**Proteins co-purifying with TAP-tagged RBP47B from Arabidopsis thaliana cell cultures versus an empty-vector control**

Arabidopsis suspension cells expressed the RNA-binding protein RBP47B fused to a tandem affinity purification tag, and control cells carried an empty vector. RBP47B is a widely used marker of plant stress granules, the cytoplasmic aggregates of untranslated mRNAs and proteins that form under stress. Both pull-downs were analysed to find proteins that associate with it.

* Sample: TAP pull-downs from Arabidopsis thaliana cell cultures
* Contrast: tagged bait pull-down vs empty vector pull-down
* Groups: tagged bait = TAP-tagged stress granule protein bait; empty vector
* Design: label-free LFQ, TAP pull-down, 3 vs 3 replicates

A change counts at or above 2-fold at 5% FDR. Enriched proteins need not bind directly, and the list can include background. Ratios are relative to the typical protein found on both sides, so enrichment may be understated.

Of 1634 proteins compared, 9 were enriched.

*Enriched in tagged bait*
* RBP47B Polyadenylate-binding protein RBP47B | 130x
* ECT3 YTH domain-containing protein ECT3 | 83x
* AT1G14710 hydroxyproline-rich glycoprotein family protein | 16x
* PAB5 Polyadenylate-binding protein 5 | 7.8x
* ECT2 YTH domain-containing protein ECT2 | 6.9x
* ECT4 YTH domain-containing protein ECT4 | 5.5x
* PAB8 Polyadenylate-binding protein 8 | 4.3x
* PAB4 Polyadenylate-binding protein 4 | 4.2x
* At5g13210 AT5g13210/T31B5_30 | 3.3x

The bait itself is the most enriched protein. Several poly(A)-binding proteins (PAB4, PAB5, PAB8) co-purify with it, along with the YTH-domain proteins ECT2, ECT3 and ECT4, which read N6-methyladenosine marks on mRNA. This points to an mRNA-binding complex of the kind that seeds stress granules.